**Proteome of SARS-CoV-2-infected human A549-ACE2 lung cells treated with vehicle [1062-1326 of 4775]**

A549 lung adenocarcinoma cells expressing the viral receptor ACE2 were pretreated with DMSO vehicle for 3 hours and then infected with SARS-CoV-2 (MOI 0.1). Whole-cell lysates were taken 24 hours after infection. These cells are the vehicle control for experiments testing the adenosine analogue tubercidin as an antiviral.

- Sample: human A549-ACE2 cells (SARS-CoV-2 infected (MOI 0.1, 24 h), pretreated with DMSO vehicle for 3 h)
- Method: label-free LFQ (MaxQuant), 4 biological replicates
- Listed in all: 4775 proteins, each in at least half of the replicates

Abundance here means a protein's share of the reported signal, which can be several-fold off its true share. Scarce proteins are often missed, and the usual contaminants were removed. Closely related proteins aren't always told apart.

Multifunctional methyltransferase subunit TRM112-like protein (TRMT112) [Q9UI30]: 0.013%; U2 small nuclear ribonucleoprotein B'' (SNRPB2) [P08579]: 0.013%; Acyl-CoA-binding protein (DBI) [P07108]: 0.013%; Prefoldin subunit 3 (VBP1) [P61758]: 0.013%; Kinesin light chain 1 (KLC1) [Q07866]: 0.013%; F-actin-capping protein subunit alpha-2 (CAPZA2) [P47755]: 0.013%; Drebrin-like protein (DBNL) [Q9UJU6]: 0.013%; RNA-binding protein 3 (RBM3) [P98179]: 0.013%; Nucleobindin-1 (NUCB1) [Q02818]: 0.013%; Phosphomannomutase 2 (PMM2) [O15305]: 0.013%; N-alpha-acetyltransferase 50 (NAA50) [Q9GZZ1]: 0.013%; DnaJ homolog subfamily B member 1 (DNAJB1) [P25685]: 0.013%; Protein transport protein Sec16A (SEC16A) [O15027]: 0.013%; Eukaryotic translation initiation factor 3 subunit M (EIF3M) [Q7L2H7]: 0.013%; Aminoacyl tRNA synthase complex-interacting multifunctional protein 2 (AIMP2) [Q13155]: 0.013%; Cytochrome b-c1 complex subunit 8 (UQCRQ) [O14949]: 0.013%; Far upstream element-binding protein 3 (FUBP3) [Q96I24]: 0.013%.
ATP-dependent RNA helicase DDX19A (DDX19A) [Q9NUU7]: 0.013%; Phospholipase A-2-activating protein (PLAA) [Q9Y263]: 0.013%; Phenylalanine--tRNA ligase beta subunit (FARSB) [Q9NSD9]: 0.013%; Cysteine-rich protein 2 (CRIP2) [P52943]: 0.013%; RNA transcription, translation and transport factor protein (RTRAF) [Q9Y224]: 0.013%; Procollagen-lysine,2-oxoglutarate 5-dioxygenase 2 (PLOD2) [O00469]: 0.013%; GTP:AMP phosphotransferase AK3, mitochondrial (AK3) [Q9UIJ7]: 0.013%; NADH dehydrogenase [ubiquinone] iron-sulfur protein 3, mitochondrial (NDUFS3) [O75489]: 0.012%; Protein kinase C and casein kinase substrate in neurons protein 2 (PACSIN2) [Q9UNF0]: 0.012%; Xylosyltransferase 1 (XYLT1) [Q86Y38]: 0.012%; 26S proteasome non-ATPase regulatory subunit 14 (PSMD14) [O00487]: 0.012%; Phenylalanine--tRNA ligase alpha subunit (FARSA) [Q9Y285]: 0.012%; Ubiquitin-fold modifier 1 (UFM1) [P61960]: 0.012%; Beta-hexosaminidase subunit beta (HEXB) [P07686]: 0.012%; Nuclear ubiquitous casein and cyclin-dependent kinase substrate 1 (NUCKS1) [Q9H1E3]: 0.012%; Protein flightless-1 homolog (FLII) [Q13045]: 0.012%; N-acetylneuraminate-9-phosphate synthase (NANS) [Q9NR45]: 0.012%.
Signal recognition particle receptor subunit beta (SRPRB) [Q9Y5M8]: 0.012%; Aspartate--tRNA ligase, mitochondrial (DARS2) [Q6PI48]: 0.012%; Band 4.1-like protein 2 (EPB41L2) [O43491]: 0.012%; Protein arginine N-methyltransferase 1 (PRMT1) [Q99873]: 0.012%; Carnitine O-palmitoyltransferase 1, liver isoform (CPT1A) [P50416]: 0.012%; Isocitrate dehydrogenase [NAD] subunit beta, mitochondrial (IDH3B) [O43837]: 0.012%; Acyl-CoA 6-desaturase (FADS2) [O95864]: 0.012%; ATP synthase F(0) complex subunit k, mitochondrial (ATP5MK) [Q96IX5]: 0.012%; Epidermal growth factor receptor kinase substrate 8-like protein 2 (EPS8L2) [Q9H6S3]: 0.012%; SWI/SNF complex subunit SMARCC2 (SMARCC2) [Q8TAQ2]: 0.012%; Cleavage and polyadenylation specificity factor subunit 6 (CPSF6) [Q16630]: 0.012%; Sterol-4-alpha-carboxylate 3-dehydrogenase, decarboxylating (NSDHL) [Q15738]: 0.012%; Mesencephalic astrocyte-derived neurotrophic factor (MANF) [P55145]: 0.012%; BRCA2 and CDKN1A-interacting protein (BCCIP) [Q9P287]: 0.012%; NAD(P)H-hydrate epimerase (NAXE) [Q8NCW5]: 0.012%; Malectin (MLEC) [Q14165]: 0.012%; Hexokinase HKDC1 (HKDC1) [Q2TB90]: 0.012%.
RNA-binding protein 8A (RBM8A) [Q9Y5S9]: 0.012%; Glycerol-3-phosphate dehydrogenase, mitochondrial (GPD2) [P43304]: 0.012%; Disintegrin and metalloproteinase domain-containing protein 9 (ADAM9) [Q13443]: 0.012%; 2'-5'-oligoadenylate synthase 3 (OAS3) [Q9Y6K5]: 0.012%; Probable ATP-dependent RNA helicase DDX27 (DDX27) [Q96GQ7]: 0.012%; HLA class I histocompatibility antigen, A alpha chain (HLA-A) [P04439]: 0.012%; rRNA 2'-O-methyltransferase fibrillarin (FBL) [P22087]: 0.012%; Protein diaphanous homolog 1 (DIAPH1) [O60610]: 0.012%; Basigin (BSG) [P35613]: 0.012%; Titin (TTN) [Q8WZ42]: 0.012%; Enoyl-CoA delta isomerase 1, mitochondrial (ECI1) [P42126]: 0.012%; Small ribosomal subunit protein uS12 (RPS23) [P62266]: 0.012%; Interleukin-18 (IL18) [Q14116]: 0.012%; Translin (TSN) [Q15631]: 0.012%; Spliceosome associated factor 3, U4/U6 recycling protein (SART3) [Q15020]: 0.012%; Condensin complex subunit 1 (NCAPD2) [Q15021]: 0.011%; CD63 antigen (CD63) [P08962]: 0.011%.
Protein transport protein Sec24C (SEC24C) [P53992]: 0.011%; Rho-related GTP-binding protein RhoG (RHOG) [P84095]: 0.011%; Protein S100-A13 (S100A13) [Q99584]: 0.011%; Carbonyl reductase [NADPH] 3 (CBR3) [O75828]: 0.011%; Large proline-rich protein BAG6 (BAG6) [P46379]: 0.011%; Carbonic anhydrase 12 (CA12) [O43570]: 0.011%; UBX domain-containing protein 1 (UBXN1) [Q04323]: 0.011%; ATP-dependent RNA helicase DDX24 (DDX24) [Q9GZR7]: 0.011%; Mitochondrial import receptor subunit TOM22 homolog (TOMM22) [Q9NS69]: 0.011%; Glutathione S-transferase 3, mitochondrial (MGST3) [O14880]: 0.011%; GTP-binding protein 4 (GTPBP4) [Q9BZE4]: 0.011%; Sorting nexin-1 (SNX1) [Q13596]: 0.011%; Thioredoxin-related transmembrane protein 2 (TMX2) [Q9Y320]: 0.011%; Exosome complex component 10 (EXOSC10) [Q01780]: 0.011%; Sorting nexin-2 (SNX2) [O60749]: 0.011%; ATP-dependent DNA helicase Q1 (RECQL) [P46063]: 0.011%; YTH domain-containing family protein 3 (YTHDF3) [Q7Z739]: 0.011%.
Pericentriolar material 1 protein (PCM1) [Q15154]: 0.011%; C-terminal-binding protein 2 (CTBP2) [P56545]: 0.011%; tRNA methyltransferase 10 homolog C (TRMT10C) [Q7L0Y3]: 0.011%; Aldehyde dehydrogenase family 3 member B1 (ALDH3B1) [P43353]: 0.011%; Pescadillo homolog (PES1) [O00541]: 0.011%; UDP-glucose 4-epimerase (GALE) [Q14376]: 0.011%; Cytochrome c oxidase subunit 6C (COX6C) [P09669]: 0.011%; Protein enabled homolog (ENAH) [Q8N8S7]: 0.011%; Small ribosomal subunit protein mS29 (DAP3) [P51398]: 0.011%; Drebrin (DBN1) [Q16643]: 0.011%; Phosphatidylinositol-binding clathrin assembly protein (PICALM) [Q13492]: 0.011%; Prostaglandin E synthase 2 (PTGES2) [Q9H7Z7]: 0.011%; ADP-ribosylation factor 4 (ARF4) [P18085]: 0.011%; Tubulin alpha-1A chain (TUBA1A/TUBA3D/TUBA3C/…) [Q71U36]: 0.011%; Prefoldin subunit 5 (PFDN5) [Q99471]: 0.011%; Serine/threonine-protein kinase OSR1 (OXSR1) [O95747]: 0.011%; E3 ubiquitin-protein ligase Midline-1 (MID1) [O15344]: 0.011%.
Density-regulated protein (DENR) [O43583]: 0.011%; Ephrin type-A receptor 2 (EPHA2) [P29317]: 0.011%; Sodium/potassium-transporting ATPase subunit beta-1 (ATP1B1) [P05026]: 0.011%; Transmembrane emp24 domain-containing protein 2 (TMED2) [Q15363]: 0.011%; Galectin-3-binding protein (LGALS3BP) [Q08380]: 0.011%; NADH dehydrogenase [ubiquinone] flavoprotein 1, mitochondrial (NDUFV1) [P49821]: 0.011%; Exosome RNA helicase MTR4 (MTREX) [P42285]: 0.011%; Unconventional myosin-Ie (MYO1E) [Q12965]: 0.011%; Tripartite motif-containing protein 16 (TRIM16) [O95361]: 0.011%; COP9 signalosome complex subunit 4 (COPS4) [Q9BT78]: 0.011%; UMP-CMP kinase (CMPK1) [P30085]: 0.011%; DnaJ homolog subfamily C member 8 (DNAJC8) [O75937]: 0.011%; Cleavage stimulation factor subunit 2 (CSTF2) [P33240]: 0.011%; Ataxin-10 (ATXN10) [Q9UBB4]: 0.011%; Rho GTPase-activating protein 18 (ARHGAP18) [Q8N392]: 0.011%; Gem-associated protein 5 (GEMIN5) [Q8TEQ6]: 0.011%; Small nuclear ribonucleoprotein F (SNRPF) [P62306]: 0.011%.
Splicing factor 1 (SF1) [Q15637]: 0.011%; Catalase (CAT) [P04040]: 0.011%; Hydroxyacyl-coenzyme A dehydrogenase, mitochondrial (HADH) [Q16836]: 0.011%; Reticulocalbin-2 (RCN2) [Q14257]: 0.011%; Probable rRNA-processing protein EBP2 (EBNA1BP2) [Q99848]: 0.011%; Protein phosphatase 1 regulatory subunit 12A (PPP1R12A) [O14974]: 0.011%; Dynein axonemal assembly factor 10 (DNAAF10) [Q96MX6]: 0.011%; Adenylate kinase isoenzyme 1 (AK1) [P00568]: 0.011%; Nucleoplasmin-3 (NPM3) [O75607]: 0.011%; Transforming acidic coiled-coil-containing protein 2 (TACC2) [O95359]: 0.011%; Receptor expression-enhancing protein 5 (REEP5) [Q00765]: 0.01%; Kinesin-like protein KIF23 (KIF23) [Q02241]: 0.01%; Nuclear pore complex protein Nup153 (NUP153) [P49790]: 0.01%; SEC23-interacting protein (SEC23IP) [Q9Y6Y8]: 0.01%; Serine/threonine-protein phosphatase PGAM5, mitochondrial (PGAM5) [Q96HS1]: 0.01%; Procollagen galactosyltransferase 1 (COLGALT1) [Q8NBJ5]: 0.01%; Flotillin-2 (FLOT2) [Q14254]: 0.01%.
Cytosolic Fe-S cluster assembly factor NUBP2 (NUBP2) [Q9Y5Y2]: 0.01%; Synapse-associated protein 1 (SYAP1) [Q96A49]: 0.01%; Glycerol-3-phosphate phosphatase (PGP) [A6NDG6]: 0.01%; Tubulin-specific chaperone E (TBCE) [Q15813]: 0.01%; Succinate dehydrogenase [ubiquinone] iron-sulfur subunit, mitochondrial (SDHB) [P21912]: 0.01%; NADPH:adrenodoxin oxidoreductase, mitochondrial (FDXR) [P22570]: 0.01%; YLP motif-containing protein 1 (YLPM1) [P49750]: 0.01%; Transmembrane emp24 domain-containing protein 9 (TMED9) [Q9BVK6]: 0.01%; Ras-related protein Rab-18 (RAB18) [Q9NP72]: 0.01%; U4/U6 small nuclear ribonucleoprotein Prp3 (PRPF3) [O43395]: 0.01%; Acylamino-acid-releasing enzyme (APEH) [P13798]: 0.01%; Secretory carrier-associated membrane protein 3 (SCAMP3) [O14828]: 0.01%; Protein SON (SON) [P18583]: 0.01%; Vacuolar protein sorting-associated protein 29 (VPS29) [Q9UBQ0]: 0.01%; ATP-dependent clpX-like chaperone, mitochondrial (CLPX) [O76031]: 0.01%; TP53-binding protein 1 (TP53BP1) [Q12888]: 0.01%; Large ribosomal subunit protein eL43 (RPL37A) [P61513]: 0.01%.
TIP41-like protein (TIPRL) [O75663]: 0.01%; Mitochondrial import receptor subunit TOM40 homolog (TOMM40) [O96008]: 0.01%; Adenylosuccinate lyase (ADSL) [P30566]: 0.01%; Prostaglandin E synthase (PTGES) [O14684]: 0.01%; Polyadenylate-binding protein-interacting protein 1 (PAIP1) [Q9H074]: 0.01%; AP-3 complex subunit beta-1 (AP3B1) [O00203]: 0.01%; Ensconsin (MAP7) [Q14244]: 0.01%; Eukaryotic translation initiation factor 3 subunit K (EIF3K) [Q9UBQ5]: 0.01%; RNA cytidine acetyltransferase (NAT10) [Q9H0A0]: 0.01%; Nuclear pore complex protein Nup133 (NUP133) [Q8WUM0]: 0.01%; Small nuclear ribonucleoprotein Sm D3 (SNRPD3) [P62318]: 0.01%; Protein canopy homolog 2 (CNPY2) [Q9Y2B0]: 0.01%; Serine/threonine-protein phosphatase 6 regulatory subunit 3 (PPP6R3) [Q5H9R7]: 0.01%; Na(+)/H(+) exchange regulatory cofactor NHE-RF2 (NHERF2) [Q15599]: 0.01%; Signal recognition particle 9 kDa protein (SRP9) [P49458]: 0.01%; Small glutamine-rich tetratricopeptide repeat-containing protein alpha (SGTA) [O43765]: 0.0099%; Casein kinase II subunit alpha (CSNK2A1/CSNK2A3) [P68400]: 0.0099%.
Translocon-associated protein subunit alpha (SSR1) [P43307]: 0.0099%; RNA-binding protein 25 (RBM25) [P49756]: 0.0099%; Spermidine synthase (SRM) [P19623]: 0.0099%; G-rich sequence factor 1 (GRSF1) [Q12849]: 0.0099%; Elongation factor Ts, mitochondrial (TSFM) [P43897]: 0.0099%; Procathepsin L (CTSL) [P07711]: 0.0099%; Endoplasmic reticulum resident protein 44 (ERP44) [Q9BS26]: 0.0098%; NPC intracellular cholesterol transporter 2 (NPC2) [P61916]: 0.0098%; Protein scribble homolog (SCRIB) [Q14160]: 0.0098%; Tyrosine-protein phosphatase non-receptor type 11 (PTPN11) [Q06124]: 0.0098%; Splicing factor U2AF 35 kDa subunit (U2AF1) [Q01081]: 0.0098%; SH3 domain-binding glutamic acid-rich-like protein 3 (SH3BGRL3) [Q9H299]: 0.0098%; ATP-dependent RNA helicase DDX18 (DDX18) [Q9NVP1]: 0.0098%; Tubulin alpha-1C chain (TUBA1C) [Q9BQE3]: 0.0097%; Mitochondrial import inner membrane translocase subunit TIM44 (TIMM44) [O43615]: 0.0097%; Periodic tryptophan protein 1 homolog (PWP1) [Q13610]: 0.0097%; Dolichyl-diphosphooligosaccharide--protein glycosyltransferase subunit STT3B (STT3B) [Q8TCJ2]: 0.0097%.
Cytochrome b-c1 complex subunit 6, mitochondrial (UQCRH/UQCRHL) [P07919]: 0.0096%; 1,4-alpha-glucan-branching enzyme (GBE1) [Q04446]: 0.0096%; U4/U6.U5 tri-snRNP-associated protein 1 (SART1) [O43290]: 0.0096%; CCR4-NOT transcription complex subunit 1 (CNOT1) [A5YKK6]: 0.0096%; Vesicle-trafficking protein SEC22b (SEC22B) [O75396]: 0.0096%; Protein arginine N-methyltransferase 5 (PRMT5) [O14744]: 0.0096%; Hepatocyte growth factor-regulated tyrosine kinase substrate (HGS) [O14964]: 0.0096%; ADP-ribosylation factor-like protein 3 (ARL3) [P36405]: 0.0096%; Cytoplasmic FMR1-interacting protein 1 (CYFIP1) [Q7L576]: 0.0096%; Small ribosomal subunit protein mS27 (MRPS27) [Q92552]: 0.0096%; Delta(14)-sterol reductase LBR (LBR) [Q14739]: 0.0096%; COP9 signalosome complex subunit 2 (COPS2) [P61201]: 0.0096%; CD2 antigen cytoplasmic tail-binding protein 2 (CD2BP2) [O95400]: 0.0095%; Sec1 family domain-containing protein 1 (SCFD1) [Q8WVM8]: 0.0095%; Cation-dependent mannose-6-phosphate receptor (M6PR) [P20645]: 0.0095%; 17S U2 SnRNP complex component HTATSF1 (HTATSF1) [O43719]: 0.0095%; Tubulin beta-6 chain (TUBB6) [Q9BUF5]: 0.0095%.
Ubiquitin-conjugating enzyme E2 K (UBE2K) [P61086]: 0.0095%; Rab GDP dissociation inhibitor alpha (GDI1) [P31150]: 0.0094%; Gamma-glutamylcyclotransferase (GGCT) [O75223]: 0.0094%; Alpha-endosulfine (ENSA) [O43768]: 0.0094%; Protein transport protein Sec23A (SEC23A) [Q15436]: 0.0094%; Very-long-chain 3-oxoacyl-CoA reductase (HSD17B12) [Q53GQ0]: 0.0093%; Cell division cycle 5-like protein (CDC5L) [Q99459]: 0.0093%; Ribosomal RNA processing protein 1 homolog A (RRP1) [P56182]: 0.0093%; Cytochrome b5 (CYB5A) [P00167]: 0.0093%; Methionine adenosyltransferase 2 subunit beta (MAT2B) [Q9NZL9]: 0.0093%; Guanine nucleotide-binding protein G(s) subunit alpha isoforms XLas (GNAS) [Q5JWF2]: 0.0093%; Integrin beta-5 (ITGB5) [P18084]: 0.0093%; Double-strand break repair protein MRE11 (MRE11) [P49959]: 0.0093%; Agrin (AGRN) [O00468]: 0.0093%; Neutral cholesterol ester hydrolase 1 (NCEH1) [Q6PIU2]: 0.0093%; Mitochondrial 2-oxoglutarate/malate carrier protein (SLC25A11) [Q02978]: 0.0093%; Twinfilin-2 (TWF2) [Q6IBS0]: 0.0092%.
Glutamine amidotransferase-like class 1 domain-containing protein 3, mitochondrial (GATD3) [P0DPI2]: 0.0092%; Serine/threonine-protein kinase 24 (STK24) [Q9Y6E0]: 0.0092%; MKI67 FHA domain-interacting nucleolar phosphoprotein (NIFK) [Q9BYG3]: 0.0092%; 26S proteasome non-ATPase regulatory subunit 9 (PSMD9) [O00233]: 0.0092%; Importin-9 (IPO9) [Q96P70]: 0.0091%; SNW domain-containing protein 1 (SNW1) [Q13573]: 0.0091%; Golgi resident protein GCP60 (ACBD3) [Q9H3P7]: 0.0091%; Protein ERGIC-53 (LMAN1) [P49257]: 0.0091%; Adapter SH3BGRL (SH3BGRL) [O75368]: 0.0091%; 14 kDa phosphohistidine phosphatase (PHPT1) [Q9NRX4]: 0.0091%; Transcription elongation regulator 1 (TCERG1) [O14776]: 0.0091%; RNA-binding protein EWS (EWSR1) [Q01844]: 0.009%; DnaJ homolog subfamily B member 11 (DNAJB11) [Q9UBS4]: 0.009%; Methylcrotonoyl-CoA carboxylase beta chain, mitochondrial (MCCC2) [Q9HCC0]: 0.009%; Nuclear cap-binding protein subunit 1 (NCBP1) [Q09161]: 0.009%; Glutaredoxin-1 (GLRX) [P35754]: 0.009%; NPC intracellular cholesterol transporter 1 (NPC1) [O15118]: 0.009%.
Synaptogyrin-2 (SYNGR2) [O43760]: 0.009%; Nardilysin (NRDC) [O43847]: 0.0089%; All-trans-retinol 13,14-reductase (RETSAT) [Q6NUM9]: 0.0089%; U4/U6 small nuclear ribonucleoprotein Prp31 (PRPF31) [Q8WWY3]: 0.0089%; Plakophilin-3 (PKP3) [Q9Y446]: 0.0089%; Synemin (SYNM) [O15061]: 0.0089%; Putative protein-lysine deacylase ABHD14B (ABHD14B) [Q96IU4]: 0.0089%; Malignant T-cell-amplified sequence 1 (MCTS1) [Q9ULC4]: 0.0089%; Cytoplasmic dynein 1 light intermediate chain 2 (DYNC1LI2) [O43237]: 0.0089%; PHD finger-like domain-containing protein 5A (PHF5A) [Q7RTV0]: 0.0089%; Medium-chain specific acyl-CoA dehydrogenase, mitochondrial (ACADM) [P11310]: 0.0088%; Paxillin (PXN) [P49023]: 0.0088%; NudC domain-containing protein 2 (NUDCD2) [Q8WVJ2]: 0.0088%; Ubiquitin carboxyl-terminal hydrolase 10 (USP10) [Q14694]: 0.0088%; IST1 homolog (IST1) [P53990]: 0.0088%; Importin subunit alpha-7 (KPNA6) [O60684]: 0.0088%; Calponin-3 (CNN3) [Q15417]: 0.0088%.
Hsp70-binding protein 1 (HSPBP1) [Q9NZL4]: 0.0088%; Histone deacetylase complex subunit SAP18 (SAP18) [O00422]: 0.0088%; Leucine-rich repeat-containing protein 47 (LRRC47) [Q8N1G4]: 0.0088%; Thimet oligopeptidase (THOP1) [P52888]: 0.0088%; COP9 signalosome complex subunit 1 (GPS1) [Q13098]: 0.0088%; Vesicle-associated membrane protein 3 (VAMP3) [Q15836]: 0.0088%; Lysosomal acid glucosylceramidase (GBA1) [P04062]: 0.0088%; E3 ubiquitin-protein ligase HECTD1 (HECTD1) [Q9ULT8]: 0.0088%; NADH dehydrogenase [ubiquinone] iron-sulfur protein 2, mitochondrial (NDUFS2) [O75306]: 0.0087%; NADH dehydrogenase [ubiquinone] 1 beta subcomplex subunit 10 (NDUFB10) [O96000]: 0.0087%.